Heart metabolite changes in R92W cardiac troponin T mutant mice versus controls

The R92W mutation in cardiac troponin T, a thin-filament regulatory protein of the sarcomere, causes hypertrophic cardiomyopathy in people. Mice carrying it are compared here with control mice from the same line. Hearts were excised while beating and frozen within 15 seconds. Primary metabolites were then measured by gas chromatography–time-of-flight mass spectrometry.

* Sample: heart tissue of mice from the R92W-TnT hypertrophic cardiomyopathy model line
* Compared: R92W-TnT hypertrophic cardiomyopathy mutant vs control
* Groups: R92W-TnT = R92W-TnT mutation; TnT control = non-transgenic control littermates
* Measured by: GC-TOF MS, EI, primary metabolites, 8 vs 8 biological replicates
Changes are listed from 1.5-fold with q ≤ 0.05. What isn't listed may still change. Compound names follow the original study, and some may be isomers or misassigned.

Of 161 compounds tested, 6 were higher and 7 lower in “R92W-TnT” than in “TnT control”.

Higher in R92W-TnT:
* Isohexonic acid; 2.7x, 8/8 agree, q=0.0006
* N-Acetylhexosamine; 2.3x, 8/8 agree, q=0.002
* Proline; 2x, 8/8 agree, q=0.02
* Guanosine; 1.7x, 8/8 agree, q=0.01
* Galacturonic acid; 1.6x, 8/8 agree, q=0.04
* myo-Inositol; 1.6x, 8/8 agree, q=0.0007

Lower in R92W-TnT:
* 2-Oxoglutaric acid; 4.1x, 8/8 agree, q=0.0007
* Succinic acid; 3.1x, 8/8 agree, q=0.0006
* Pantothenic acid; 2.6x, 8/8 agree, q=0.04
* Squalene; 1.9x, 8/8 agree, q=0.009
* Nicotinamide; 1.6x, 7/8 agree, q=0.03
* Adenine; 1.5x, 7/8 agree, q=0.02
* Creatinine; 1.5x, 8/8 agree, q=0.04

Two TCA-cycle intermediates are lower in mutant hearts, 2-oxoglutarate by about fourfold and succinate by about threefold. This fits the idea that energy metabolism is altered in this form of cardiomyopathy. Proline and myo-inositol are higher, and some labels such as isohexonic acid are tentative assignments of GC peaks.